**SPCC584.03c (RanBD1 domain-containing protein C584.03c) in Schizosaccharomyces pombe [O94589]**

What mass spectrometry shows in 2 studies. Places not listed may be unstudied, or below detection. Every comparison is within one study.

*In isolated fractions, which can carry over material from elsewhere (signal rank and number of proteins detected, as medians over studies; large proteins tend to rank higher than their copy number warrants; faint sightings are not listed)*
cultured cells, culture medium; rank 760 of 2800 (1 study)

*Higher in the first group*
phosphate-free medium for 8 h vs before starvation — Schizosaccharomyces pombe whole-cell lysates — 1.4x
phosphate-free medium for 12 h vs before starvation — Schizosaccharomyces pombe whole-cell lysates — 1.4x
phosphate-free medium for 24 h vs before starvation — Schizosaccharomyces pombe whole-cell lysates — 1.3x

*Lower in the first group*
phosphate starvation for 12 h vs phosphate-replete medium — culture medium of Schizosaccharomyces pombe cells grown in defined synthetic medium for 12 h — 1.7x (n=3)